Oryza sativa ZEP, Zeaxanthin epoxidase, chloroplastic

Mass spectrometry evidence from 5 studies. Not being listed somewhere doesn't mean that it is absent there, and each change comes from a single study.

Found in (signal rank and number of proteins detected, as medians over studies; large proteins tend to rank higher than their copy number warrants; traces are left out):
  leaf (Oryza sativa with Magnaporthe oryzae) [no. 150 of 2300 (1 study)]
  leaf [no. 710 of 4500 (4 studies, 260 to 2700)]
  seedling [no. 2200 of 4200 (1 study)]